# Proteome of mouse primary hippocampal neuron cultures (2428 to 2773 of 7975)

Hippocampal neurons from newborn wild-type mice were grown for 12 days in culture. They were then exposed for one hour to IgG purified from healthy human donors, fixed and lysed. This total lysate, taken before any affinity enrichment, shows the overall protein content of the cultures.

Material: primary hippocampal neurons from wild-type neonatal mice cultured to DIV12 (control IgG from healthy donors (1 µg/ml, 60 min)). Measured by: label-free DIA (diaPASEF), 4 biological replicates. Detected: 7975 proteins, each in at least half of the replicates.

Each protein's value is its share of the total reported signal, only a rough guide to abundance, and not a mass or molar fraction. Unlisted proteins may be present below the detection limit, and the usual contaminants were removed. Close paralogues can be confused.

Nischarin (Nisch) [Q80TM9]: 72 ppm; Ran-binding protein 9 (Ranbp9) [P69566]: 72 ppm; Brevican core protein (Bcan) [Q61361]: 72 ppm; Regulator of microtubule dynamics protein 1 (Rmdn1) [Q9DCV4]: 72 ppm; Actin, gamma-enteric smooth muscle (Actg2) [P63268]: 72 ppm; Chaperone Ric-8A (Ric8a) [Q3TIR3]: 72 ppm; Exportin-7 (Xpo7) [Q9EPK7]: 72 ppm; Armadillo repeat-containing X-linked protein 3 (Armcx3) [Q8BHS6]: 72 ppm; 5-taurinomethyluridine-[tRNA] synthase subunit MTO1, mitochondrial (Mto1) [Q923Z3]: 72 ppm; Glycerol-3-phosphate phosphatase (Pgp) [Q8CHP8]: 72 ppm.
Cytoplasmic phosphatidylinositol transfer protein 1 (Pitpnc1) [Q8K4R4]: 72 ppm; Cleavage stimulation factor subunit 2 (Cstf2) [Q8BIQ5]: 72 ppm; Retinal rod rhodopsin-sensitive cGMP 3',5'-cyclic phosphodiesterase subunit delta (Pde6d) [O55057]: 72 ppm; Breakpoint cluster region protein (Bcr) [Q6PAJ1]: 72 ppm; Alkyldihydroxyacetonephosphate synthase, peroxisomal (Agps) [Q8C0I1]: 72 ppm; Epimerase family protein SDR39U1 (Sdr39u1) [Q5M8N4]: 72 ppm; COP9 signalosome complex subunit 7a (Cops7a) [Q9CZ04]: 72 ppm; C-Jun-amino-terminal kinase-interacting protein 4 (Spag9) [Q58A65]: 72 ppm; Serine/threonine-protein kinase PRP4 homolog (Prp4k) [Q61136]: 72 ppm; Branched-chain-amino-acid aminotransferase, mitochondrial (Bcat2) [O35855]: 72 ppm.
CUGBP Elav-like family member 6 (Celf6) [Q7TN33]: 72 ppm; Regulator of nonsense transcripts 2 (Upf2) [A2AT37]: 72 ppm; Serine/threonine-protein kinase PAK 1 (Pak1) [O88643]: 71 ppm; L-2-hydroxyglutarate dehydrogenase, mitochondrial (L2hgdh) [Q91YP0]: 71 ppm; Disco-interacting protein 2 homolog B (Dip2b) [Q3UH60]: 71 ppm; CAP-Gly domain-containing linker protein 3 (Clip3) [B9EHT4]: 71 ppm; 5'-3' exonuclease PLD3 (Pld3) [O35405]: 71 ppm; Fragile X messenger ribonucleoprotein 1 (Fmr1) [P35922]: 71 ppm; Inner nuclear membrane protein Man1 (Lemd3) [Q9WU40]: 71 ppm; Multivesicular body subunit 12B (Mvb12b) [Q6KAU4]: 71 ppm.
Acyl-CoA-binding domain-containing protein 5 (Acbd5) [Q5XG73]: 71 ppm; Ubiquitin carboxyl-terminal hydrolase 4 (Usp4) [P35123]: 71 ppm; Transmembrane protein 14C (Tmem14c) [Q9CQN6]: 71 ppm; UBX domain-containing protein 2B (Ubxn2b) [Q0KL01]: 71 ppm; Protein S100-B (S100b) [P50114]: 71 ppm; SWI/SNF-related matrix-associated actin-dependent regulator of chromatin subfamily A member 4 (Smarca4) [Q3TKT4]: 71 ppm; Agrin (Agrn) [A2ASQ1]: 71 ppm; Sorting nexin-24 (Snx24) [Q9CRB0]: 71 ppm; Amyloid-beta A4 precursor protein-binding family A member 1 (Apba1) [B2RUJ5]: 71 ppm; Electroneutral sodium bicarbonate exchanger 1 (Slc4a8) [Q8JZR6]: 71 ppm.
Phosphatidylserine synthase 1 (Ptdss1) [Q99LH2]: 71 ppm; Small ribosomal subunit protein uS2m (Mrps2) [Q924T2]: 71 ppm; Mechanosensitive cation channel TMEM63B (Tmem63b) [Q3TWI9]: 71 ppm; OTU domain-containing protein 7A (Otud7a) [Q8R554]: 71 ppm; FAST kinase domain-containing protein 4 (Tbrg4) [Q91YM4]: 71 ppm; IQ motif and SEC7 domain-containing protein 3 (Iqsec3) [Q3TES0]: 71 ppm; Mitochondrial pyruvate carrier 1 (Mpc1) [P63030]: 71 ppm; Ras-related protein Rab-8A (Rab8a) [P55258]: 71 ppm; MMS19 nucleotide excision repair protein homolog (Mms19) [Q9D071]: 71 ppm; Potassium channel subfamily K member 1 (Kcnk1) [O08581]: 71 ppm.
WASH complex subunit 2 (Washc2) [Q6PGL7]: 71 ppm; Protein MTSS 2 (Mtss2) [Q6P9S0]: 71 ppm; Actin filament-associated protein 1 (Afap1) [Q80YS6]: 71 ppm; Serine/arginine-rich splicing factor 9 (Srsf9) [Q9D0B0]: 71 ppm; Mitogen-activated protein kinase 9 (Mapk9) [Q9WTU6]: 71 ppm; Pumilio homolog 1 (Pum1) [Q80U78]: 71 ppm; Acyl-protein thioesterase 1 (Lypla1) [P97823]: 71 ppm; Glutamine--fructose-6-phosphate aminotransferase [isomerizing] 1 (Gfpt1) [P47856]: 71 ppm; Y-box-binding protein 3 (Ybx3) [Q9JKB3]: 71 ppm; Epidermal growth factor receptor kinase substrate 8 (Eps8) [Q08509]: 70 ppm.
Heparan sulfate 2-O-sulfotransferase 1 (Hs2st1) [Q8R3H7]: 70 ppm; RAS p21 protein activator 1 (Rasa1) [E9PYG6]: 70 ppm; Nuclear autoantigenic sperm protein (Nasp) [Q99MD9]: 70 ppm; Vacuolar protein sorting-associated protein 18 homolog (Vps18) [Q8R307]: 70 ppm; FAD synthase (Flad1) [Q8R123]: 70 ppm; Seizure 6-like protein 2 (Sez6l2) [Q4V9Z5]: 70 ppm; Cullin-4A (Cul4a) [Q3TCH7]: 70 ppm; Transducin beta-like protein 2 (Tbl2) [Q9R099]: 70 ppm; Kelch-like protein 22 (Klhl22) [Q99JN2]: 70 ppm; Atlastin-2 (Atl2) [Q6PA06]: 70 ppm.
Superkiller complex protein 2 (Skic2) [Q6NZR5]: 70 ppm; Choline-phosphate cytidylyltransferase A (Pcyt1a) [P49586]: 70 ppm; Ribosomal protein eL22-like 1 (Rpl22l1) [Q9D7S7]: 70 ppm; 4-trimethylaminobutyraldehyde dehydrogenase (Aldh9a1) [Q9JLJ2]: 70 ppm; Cell adhesion molecule 4 (Cadm4) [Q8R464]: 70 ppm; Contactin-associated protein-like 4 (Cntnap4) [Q99P47]: 70 ppm; Calcium uptake protein 3, mitochondrial (Micu3) [Q9CTY5]: 70 ppm; Hamartin (Tsc1) [Q9EP53]: 70 ppm; Huntingtin (Htt) [P42859]: 70 ppm; SH3 and multiple ankyrin repeat domains protein 1 (Shank1) [D3YZU1]: 70 ppm.
Dystrobrevin alpha (Dtna) [Q9D2N4]: 70 ppm; Acyl-CoA (8-3)-desaturase (Fads1) [Q920L1]: 70 ppm; Adenomatous polyposis coli protein (Apc) [Q61315]: 70 ppm; ATP-dependent RNA helicase DHX29 (Dhx29) [Q6PGC1]: 70 ppm; Palmitoyl thioesterase CPT1C (Cpt1c) [Q8BGD5]: 70 ppm; U1 small nuclear ribonucleoprotein C (Snrpc) [Q62241]: 70 ppm; Supervillin (Svil) [Q8K4L3]: 70 ppm; Nucleolar protein 58 (Nop58) [Q6DFW4]: 70 ppm; Fibroblast growth factor 12 (Fgf12) [P61329]: 70 ppm; Growth arrest-specific protein 7 (Gas7) [Q60780]: 70 ppm.
cAMP-dependent protein kinase catalytic subunit beta (Prkacb) [P68181]: 70 ppm; Peroxisomal membrane protein PMP34 (Slc25a17) [O70579]: 70 ppm; Anamorsin (Ciapin1) [Q8WTY4]: 70 ppm; AP-3 complex subunit beta-1 (Ap3b1) [Q9Z1T1]: 70 ppm; E3 ubiquitin-protein ligase RNF170 (Rnf170) [Q8CBG9]: 70 ppm; Protein phosphatase 1G (Ppm1g) [Q61074]: 70 ppm; Zinc finger RNA-binding protein (Zfr) [O88532]: 70 ppm; Protein phosphatase 1 regulatory subunit 12A (Ppp1r12a) [Q9DBR7]: 69 ppm; Small G protein signaling modulator 1 (Sgsm1) [Q8BPQ7]: 69 ppm; sn-1-specific diacylglycerol lipase ABHD11 (Abhd11) [Q8K4F5]: 69 ppm.
CON212: 69 ppm, seen in 3 of 4; Nardilysin (Nrdc) [Q8BHG1]: 69 ppm; APC membrane recruitment protein 2 (Amer2) [Q8CCJ4]: 69 ppm; A-kinase anchor protein 5 (Akap5) [D3YVF0]: 69 ppm; TIP41-like protein (Tiprl) [Q8BH58]: 69 ppm; Large ribosomal subunit protein mL64 (Gadd45gip1) [Q9CR59]: 69 ppm; FACT complex subunit SPT16 (Supt16h) [Q920B9]: 69 ppm; Dual specificity tyrosine-phosphorylation-regulated kinase 1A (Dyrk1a) [Q61214]: 69 ppm; Sorting nexin-12 (Snx12) [O70493]: 69 ppm; Cytoplasmic polyadenylation element-binding protein 4 (Cpeb4) [Q7TN98]: 69 ppm.
Nuclear transport factor 2 (Nutf2) [P61971]: 69 ppm; Mitogen-activated protein kinase kinase kinase kinase 4 (Map4k4) [P97820]: 69 ppm; Peroxisomal membrane protein 11B (Pex11b) [Q9Z210]: 69 ppm; RNA-binding protein Raly (Raly) [Q64012]: 69 ppm; Splicing factor 3B subunit 6 (Sf3b6) [P59708]: 69 ppm; Corrinoid adenosyltransferase MMAB (Mmab) [Q9D273]: 69 ppm; Integrin beta-5 (Itgb5) [O70309]: 69 ppm; Myosin-14 (Myh14) [Q6URW6]: 69 ppm; Proteasome activator complex subunit 2 (Psme2) [P97372]: 69 ppm; Protein kinase C-binding protein NELL2 (Nell2) [Q61220]: 69 ppm.
UDP-glucose 6-dehydrogenase (Ugdh) [O70475]: 69 ppm; Protocadherin alpha-4 (Pcdha4) [O88689]: 69 ppm; Vacuolar protein sorting-associated protein 28 homolog (Vps28) [Q9D1C8]: 69 ppm; DNA-directed RNA polymerases I and III subunit RPAC1 (Polr1c) [P52432]: 69 ppm; WD repeat-containing protein 48 (Wdr48) [Q8BH57]: 69 ppm; Proline-rich transmembrane protein 3 (Prrt3) [Q6PE13]: 69 ppm; Liprin-alpha 4 (Ppfia4) [B8QI36]: 69 ppm; Protein LDOC1 (Rtl8b) [Q9D1F0]: 69 ppm; Sterol O-acyltransferase 1 (Soat1) [Q61263]: 68 ppm; Double-stranded RNA-binding protein Staufen homolog 2 (Stau2) [Q8CJ67]: 68 ppm.
IQ motif and SEC7 domain-containing protein 2 (Iqsec2) [Q5DU25]: 68 ppm; Ras-related protein Rab-30 (Rab30) [Q923S9]: 68 ppm; Cation-independent mannose-6-phosphate receptor (Igf2r) [Q07113]: 68 ppm; Arginine and glutamate-rich protein 1 (Arglu1) [Q3UL36]: 68 ppm; Mid1-interacting protein 1 (Mid1ip1) [Q9CQ20]: 68 ppm; ADP-dependent glucokinase (Adpgk) [Q8VDL4]: 68 ppm; Protein DEK (Dek) [Q7TNV0]: 68 ppm; Splicing factor 3A subunit 2 (Sf3a2) [Q62203]: 68 ppm; Cold shock domain-containing protein C2 (Csdc2) [Q91YQ3]: 68 ppm; Arf-GAP with SH3 domain, ANK repeat and PH domain-containing protein 2 (Asap2) [Q7SIG6]: 68 ppm.
Xaa-Pro dipeptidase (Pepd) [Q11136]: 68 ppm; Gigaxonin (Gan) [Q8CA72]: 68 ppm; Mitochondrial intermediate peptidase (Mipep) [A6H611]: 68 ppm; 2-iminobutanoate/2-iminopropanoate deaminase (Rida) [P52760]: 68 ppm; Diacylglycerol kinase gamma (Dgkg) [Q91WG7]: 68 ppm; ATP-dependent clpX-like chaperone, mitochondrial (Clpx) [Q9JHS4]: 68 ppm; Calpain small subunit 1 (Capns1) [O88456]: 68 ppm; Ribosome-recycling factor, mitochondrial (Mrrf) [Q9D6S7]: 68 ppm; Large ribosomal subunit protein mL65 (Mrps30) [Q9D0G0]: 68 ppm; Disheveled-associated activator of morphogenesis 1 (Daam1) [Q8BPM0]: 68 ppm.
Vacuolar protein sorting-associated protein 33B (Vps33b) [P59016]: 68 ppm; Synaptojanin-2-binding protein (Synj2bp) [Q9D6K5]: 68 ppm; RUN and FYVE domain-containing protein 2 (Rufy2) [Q8R4C2]: 68 ppm; Sorting nexin-18 (Snx18) [Q91ZR2]: 68 ppm; Formin-binding protein 1 (Fnbp1) [Q80TY0]: 68 ppm; (3R)-3-hydroxyacyl-CoA dehydrogenase (Hsd17b8) [P50171]: 68 ppm; Plasma membrane calcium-transporting ATPase 4 (Atp2b4) [Q6Q477]: 68 ppm; Citramalyl-CoA lyase, mitochondrial (Clybl) [Q8R4N0]: 67 ppm; Cytochrome c oxidase subunit 7C, mitochondrial (Cox7c) [P17665]: 67 ppm; Nuclear receptor coactivator 5 (Ncoa5) [Q91W39]: 67 ppm.
Arginyl-tRNA--protein transferase 1 (Ate1) [Q9Z2A5]: 67 ppm; Vam6/Vps39-like protein (Vps39) [Q8R5L3]: 67 ppm; Neuroligin-1 (Nlgn1) [Q99K10]: 67 ppm; Synergin gamma (Synrg) [Q5SV85]: 67 ppm; Plakophilin-4 (Pkp4) [Q68FH0]: 67 ppm; Dolichyl-diphosphooligosaccharide--protein glycosyltransferase subunit STT3B (Stt3b) [Q3TDQ1]: 67 ppm; Ras association (RalGDS/AF-6) and pleckstrin homology domains 1 (Raph1) [F2Z3U3]: 67 ppm; Acidic leucine-rich nuclear phosphoprotein 32 family member E (Anp32e) [P97822]: 67 ppm; Zinc finger CCCH type containing 7B (Zc3h7b) [F8VPP8]: 67 ppm; Synaptopodin (Synpo) [Q8CC35]: 67 ppm.
Ankyrin repeat domain-containing protein 13D (Ankrd13d) [Q6PD24]: 67 ppm; Metallothionein-3 (Mt3) [P28184]: 67 ppm; Large ribosomal subunit protein uL14m (Mrpl14) [Q9D1I6]: 67 ppm; Kinase D-interacting substrate 220 (Kidins220) [E9Q9B7]: 67 ppm; Ubiquilin-1 (Ubqln1) [Q8R317]: 67 ppm; Coiled-coil domain-containing protein 6 (Ccdc6) [D3YZP9]: 67 ppm; Autophagy protein 5 (Atg5) [Q99J83]: 67 ppm; SCY1-like protein 2 (Scyl2) [Q8CFE4]: 67 ppm; Pumilio homolog 2 (Pum2) [Q80U58]: 67 ppm; Small ribosomal subunit protein bS1m (Mrps28) [Q9CY16]: 67 ppm.
OTU domain-containing protein 4 (Otud4) [B2RRE7]: 66 ppm; Transcription elongation factor A protein 1 (Tcea1) [P10711]: 66 ppm; Fatty acid-binding protein, heart (Fabp3) [P11404]: 66 ppm; Phosphatidylinositol 3,4,5-trisphosphate-dependent Rac exchanger 1 protein (Prex1) [Q69ZK0]: 66 ppm; Latexin (Lxn) [P70202]: 66 ppm; MAM domain-containing glycosylphosphatidylinositol anchor protein 1 (Mdga1) [Q0PMG2]: 66 ppm; Nuclear factor 1 B-type (Nfib) [P97863]: 66 ppm; Reticulophagy regulator 3 (Retreg3) [Q9CQV4]: 66 ppm; Adipocyte-related X-chromosome expressed sequence 1 (Arxes1/Arxes2) [C0HK79]: 66 ppm; Trafficking protein particle complex subunit 9 (Trappc9) [Q3U0M1]: 66 ppm.
DCN1-like protein 1 (Dcun1d1) [Q9QZ73]: 66 ppm; Membrane-bound acylglycerophosphatidylinositol O-acyltransferase MBOAT7 (Mboat7) [Q8CHK3]: 66 ppm; Palmitoyl-protein thioesterase ABHD10, mitochondrial (Abhd10) [Q6PE15]: 66 ppm; Cysteine and histidine-rich domain-containing protein 1 (Chordc1) [Q9D1P4]: 66 ppm; Vacuolar protein-sorting-associated protein 36 (Vps36) [Q91XD6]: 66 ppm; Neurabin I (Ppp1r9a) [Q7TN74]: 66 ppm; Protein SCO2 homolog, mitochondrial (Sco2) [Q8VCL2]: 66 ppm; Mitochondrial disaggregase (Clpb) [Q60649]: 66 ppm; G protein-coupled receptor kinase 6 (Grk6) [O70293]: 66 ppm; Mitochondrial fission regulator 1-like (Mtfr1l) [Q9CWE0]: 66 ppm.
Sodium/hydrogen exchanger 6 (Slc9a6) [A1L3P4]: 66 ppm; Oxaloacetate tautomerase Fahd2a, mitochondrial (Fahd2a) [Q3TC72]: 66 ppm; Exostosin-like 2 (Extl2) [Q9ES89]: 66 ppm; Trafficking protein particle complex subunit 2 (Trappc2) [Q9CQP2]: 66 ppm; Tyrosine-protein kinase ABL2 (Abl2) [Q4JIM5]: 66 ppm; Ankyrin repeat and IBR domain-containing protein 1 (Ankib1) [Q6ZPS6]: 66 ppm; Actin-binding LIM protein 1 (Ablim1) [Q8K4G5]: 66 ppm; Polyadenylate-binding protein-interacting protein 1 (Paip1) [Q8VE62]: 66 ppm; Lipid scramblase CLPTM1L (Clptm1l) [Q8BXA5]: 66 ppm; RNA helicase (Ddx23) [D3Z0M9]: 66 ppm.
CCR4-NOT transcription complex subunit 9 (Cnot9) [Q9JKY0]: 66 ppm; Serine/threonine-protein kinase PAK 5 (Pak5) [Q8C015]: 66 ppm; C-Maf-inducing protein (Cmip) [Q9D486]: 65 ppm; Melanoma-associated antigen E1 (Magee1) [Q6PCZ4]: 65 ppm; Plexin-C1 (Plxnc1) [Q9QZC2]: 65 ppm; Endoplasmic reticulum metallopeptidase 1 (Ermp1) [Q3UVK0]: 65 ppm; Mitofusin-2 (Mfn2) [Q80U63]: 65 ppm; NADH dehydrogenase [ubiquinone] 1 alpha subcomplex assembly factor 3 (Ndufaf3) [Q9JKL4]: 65 ppm; Oxysterol-binding protein-related protein 9 (Osbpl9) [A2A8Z1]: 65 ppm; Large ribosomal subunit protein uL24m (Mrpl24) [Q9CQ06]: 65 ppm.
FXYD domain-containing ion transport regulator 6 (Fxyd6) [Q9D164]: 65 ppm; Tomoregulin-1 (Tmeff1) [Q6PFE7]: 65 ppm; Formin-like protein 2 (Fmnl2) [A2APV2]: 65 ppm; 3-phosphoinositide-dependent protein kinase 1 (Pdpk1) [Q9Z2A0]: 65 ppm; BTB/POZ domain-containing protein KCTD4 (Kctd4) [Q9D7X1]: 65 ppm; N-alpha-acetyltransferase 38, NatC auxiliary subunit (Naa38) [Q9D2U5]: 65 ppm; Pyridoxal phosphate homeostasis protein (Plpbp) [Q9Z2Y8]: 65 ppm; Ubiquitin-like modifier-activating enzyme 5 (Uba5) [Q8VE47]: 65 ppm; Synaptotagmin-11 (Syt11) [Q9R0N3]: 65 ppm; Probable E3 ubiquitin-protein ligase HERC4 (Herc4) [Q6PAV2]: 65 ppm.
Galectin-related protein (Lgalsl) [Q8VED9]: 65 ppm; Oxygen-dependent coproporphyrinogen-III oxidase, mitochondrial (Cpox) [P36552]: 65 ppm; 1-phosphatidylinositol 4,5-bisphosphate phosphodiesterase gamma-1 (Plcg1) [Q62077]: 65 ppm; Protein spire homolog 1 (Spire1) [Q52KF3]: 65 ppm; Dedicator of cytokinesis protein 3 (Dock3) [Q8CIQ7]: 65 ppm; Transcription factor BTF3 homolog 4 (Btf3l4) [Q9CQH7]: 65 ppm; Protein YIPF4 (Yipf4) [Q8C407]: 65 ppm; T-complex protein 11-like protein 1 (Tcp11l1) [Q8BTG3]: 65 ppm; Pre-mRNA-processing factor 6 (Prpf6) [Q91YR7]: 65 ppm; Breast cancer anti-estrogen resistance protein 1 (Bcar1) [Q61140]: 65 ppm.
ER membrane protein complex subunit 4 (Emc4) [Q9CZX9]: 64 ppm; Distal membrane-arm assembly complex protein 1 (Dmac1) [Q9CQ00]: 64 ppm; Tetratricopeptide repeat protein 7B (Ttc7b) [E9Q6P5]: 64 ppm; Filamin-B (Flnb) [Q80X90]: 64 ppm; Cullin-4B (Cul4b) [A2A432]: 64 ppm; Ras-related protein Rab-31 (Rab31) [Q921E2]: 64 ppm; Echinoderm microtubule-associated protein-like 2 (Eml2) [Q7TNG5]: 64 ppm; Rap1 GTPase-activating protein 1 (Rap1gap) [A2ALS5]: 64 ppm; Pyridoxal-dependent decarboxylase domain-containing protein 1 (Pdxdc1) [Q99K01]: 64 ppm; Protein Aster-B (Gramd1b) [Q80TI0]: 64 ppm.
Aurora kinase A (Aurka) [P97477]: 64 ppm; Activating signal cointegrator 1 complex subunit 3 (Ascc3) [E9PZJ8]: 64 ppm; Serine/threonine-protein kinase TAO2 (Taok2) [Q6ZQ29]: 64 ppm; Progranulin (Grn) [P28798]: 64 ppm; RNA cytosine C(5)-methyltransferase NSUN2 (Nsun2) [Q1HFZ0]: 64 ppm; Putative RNA-binding protein Luc7-like 1 (Luc7l) [Q9CYI4]: 64 ppm; Malonyl-CoA-acyl carrier protein transacylase, mitochondrial (Mcat) [Q8R3F5]: 64 ppm; Adenylate kinase 2, mitochondrial (Ak2) [Q9WTP6]: 64 ppm; Cullin-9 (Cul9) [Q80TT8]: 64 ppm; Myotubularin-related protein 9 (Mtmr9) [Q9Z2D0]: 64 ppm.
Tyrosine--tRNA ligase, mitochondrial (Yars2) [Q8BYL4]: 64 ppm; Small ribosomal subunit protein bS16m (Mrps16) [Q9CPX7]: 64 ppm; Acylphosphatase-1 (Acyp1) [P56376]: 64 ppm; Nuclear receptor-binding protein (Nrbp1) [Q99J45]: 64 ppm; Prolyl 4-hydroxylase subunit alpha-1 (P4ha1) [Q60715]: 64 ppm; Activity-dependent neuroprotector homeobox protein (Adnp) [Q9Z103]: 64 ppm; ADP-ribosylation factor-like protein 6 (Arl6) [O88848]: 64 ppm; Serine/arginine-rich splicing factor 4 (Srsf4) [Q8VE97]: 64 ppm; Very-long-chain (3R)-3-hydroxyacyl-CoA dehydratase 2 (Hacd2) [Q9D3B1]: 64 ppm; Chromosome alignment-maintaining phosphoprotein 1 (Champ1) [Q8K327]: 64 ppm.
Phosphoribosyl pyrophosphate synthase-associated protein 1 (Prpsap1) [Q9D0M1]: 64 ppm; Motile sperm domain-containing protein 2 (Mospd2) [Q9CWP6]: 64 ppm; Calcium-transporting ATPase type 2C member 1 (Atp2c1) [Q80XR2]: 64 ppm; Dystrophia myotonica WD repeat-containing protein (Dmwd) [Q08274]: 63 ppm; Proline-rich AKT1 substrate 1 (Akt1s1) [Q9D1F4]: 63 ppm; Synaptic vesicle membrane protein VAT-1 homolog-like (Vat1l) [Q80TB8]: 63 ppm; Thyroid hormone receptor-associated protein 3 (Thrap3) [Q569Z6]: 63 ppm; ATP-dependent RNA helicase SUPV3L1, mitochondrial (Supv3l1) [Q80YD1]: 63 ppm; Spectrin beta chain (Sptbn4) [E9PX29]: 63 ppm; N-terminal Xaa-Pro-Lys N-methyltransferase 1 (Ntmt1) [Q8R2U4]: 63 ppm.
Cytochrome c oxidase assembly factor 3 homolog, mitochondrial (Coa3) [Q9D2R6]: 63 ppm; Calpain-2 catalytic subunit (Capn2) [O08529]: 63 ppm; WD repeat-containing protein 26 (Wdr26) [Q8C6G8]: 63 ppm; Diphosphomevalonate decarboxylase (Mvd) [Q99JF5]: 63 ppm; cAMP-regulated phosphoprotein 19 (Arpp19) [P56212]: 63 ppm; Metabotropic glutamate receptor 3 (Grm3) [Q9QYS2]: 63 ppm; Huntingtin-interacting protein 1-related protein (Hip1r) [Q9JKY5]: 63 ppm; RIMS-binding protein 2 (Rimbp2) [Q80U40]: 63 ppm; A-kinase anchor protein 1, mitochondrial (Akap1) [O08715]: 63 ppm; Protein pelota homolog (Pelo) [Q80X73]: 63 ppm.
Solute carrier family 7 member 14 (Slc7a14) [Q8BXR1]: 63 ppm; Diacylglycerol lipase-alpha (Dagla) [Q6WQJ1]: 63 ppm; Zinc finger CCCH domain-containing protein 15 (Zc3h15) [Q3TIV5]: 63 ppm; NADH-ubiquinone oxidoreductase chain 2 (mt-Nd2) [P03893]: 63 ppm; RING finger protein 214 (Rnf214) [Q8BFU3]: 63 ppm; ATP-dependent RNA helicase DDX19A (Ddx19a) [Q61655]: 63 ppm; Succinate dehydrogenase [ubiquinone] cytochrome b small subunit, mitochondrial (Sdhd) [Q9CXV1]: 63 ppm; KIF-binding protein (Kifbp) [Q6ZPU9]: 63 ppm; Ubiquitin-like protein 4A (Ubl4a) [P21126]: 63 ppm; SUMO-conjugating enzyme UBC9 (Ube2i) [P63280]: 63 ppm.
Tubulin--tyrosine ligase (Ttl) [P38585]: 62 ppm; Rho GTPase-activating protein 33 (Arhgap33) [Q80YF9]: 62 ppm; Protein canopy homolog 4 (Cnpy4) [Q8BQ47]: 62 ppm; Zinc finger ZZ-type and EF-hand domain-containing protein 1 (Zzef1) [Q5SSH7]: 62 ppm; COMM domain-containing protein 8 (Commd8) [Q9CZG3]: 62 ppm; Polyribonucleotide nucleotidyltransferase 1, mitochondrial (Pnpt1) [Q8K1R3]: 62 ppm; BRISC and BRCA1-A complex member 2 (Babam2) [Q8K3W0]: 62 ppm; Peptidyl-prolyl cis-trans isomerase H (Ppih) [Q9D868]: 62 ppm; High mobility group protein B3 (Hmgb3) [O54879]: 62 ppm; Polymerase delta-interacting protein 3 (Poldip3) [Q8BG81]: 62 ppm.
Testis-expressed protein 264 homolog (Tex264) [E9Q137]: 62 ppm; Signal transducer and activator of transcription 3 (Stat3) [P42227]: 62 ppm; NMDA receptor synaptonuclear signaling and neuronal migration factor (Nsmf) [Q99NF2]: 62 ppm; YTH domain-containing family protein 2 (Ythdf2) [Q91YT7]: 62 ppm; Inosine triphosphate pyrophosphatase (Itpa) [Q9D892]: 62 ppm; Glutathione peroxidase 1 (Gpx1) [P11352]: 62 ppm; Sister chromatid cohesion protein PDS5 homolog B (Pds5b) [Q4VA53]: 62 ppm; Small ribosomal subunit protein uS17m (Mrps17) [Q9CQE3]: 62 ppm; Ras-related protein Rab-9B (Rab9b) [Q8BHH2]: 62 ppm; 2-oxoisovalerate dehydrogenase subunit beta, mitochondrial (Bckdhb) [Q6P3A8]: 62 ppm.
Actin-binding LIM protein 2 (Ablim2) [Q8BL65]: 62 ppm; Serine/threonine-protein kinase MARK1 (Mark1) [Q8VHJ5]: 62 ppm; 1,5-anhydro-D-fructose reductase (Akr1e2) [Q9DCT1]: 62 ppm; Regulator of microtubule dynamics protein 3 (Rmdn3) [Q3UJU9]: 62 ppm; Endoplasmic reticulum lectin 1 (Erlec1) [Q8VEH8]: 62 ppm; Chromobox protein homolog 1 (Cbx1) [P83917]: 62 ppm; Microtubule-associated serine/threonine-protein kinase 1 (Mast1) [Q9R1L5]: 62 ppm; Syntaxin-binding protein 5-like (Stxbp5l) [Q5DQR4]: 62 ppm; Nuclear pore complex protein Nup93 (Nup93) [Q8BJ71]: 62 ppm; Soluble lamin-associated protein of 75 kDa (Fam169a) [Q5XG69]: 62 ppm.
Pyrroline-5-carboxylate reductase 3 (Pycr3) [Q9DCC4]: 62 ppm; Leucine-rich repeat-containing protein 40 (Lrrc40) [Q9CRC8]: 62 ppm; Ubiquitin-protein ligase E3C (Ube3c) [Q80U95]: 62 ppm; Glycogenin-1 (Gyg1) [Q9R062]: 62 ppm; Complex I intermediate-associated protein 30, mitochondrial (Ndufaf1) [Q9CWX2]: 62 ppm; Pannexin-1 (Panx1) [Q9JIP4]: 62 ppm; Cilia- and flagella-associated protein 36 (Cfap36) [Q8C6E0]: 62 ppm; CBP80/20-dependent translation initiation factor (Ctif) [Q6PEE2]: 62 ppm; Cadherin-11 (Cdh11) [P55288]: 61 ppm; Acyl-coenzyme A thioesterase 11 (Acot11) [Q8VHQ9]: 61 ppm.
DnaJ homolog subfamily B member 4 (Dnajb4) [Q9D832]: 61 ppm; LYR motif-containing protein 4 (Lyrm4) [Q8K215]: 61 ppm; Copine-6 (Cpne6) [Q9Z140]: 61 ppm; Golgin subfamily A member 7 (Golga7) [Q91W53]: 61 ppm; Cytosolic carboxypeptidase 1 (Agtpbp1) [Q641K1]: 61 ppm; Ras-related protein Rap-2c (Rap2c) [Q8BU31]: 61 ppm.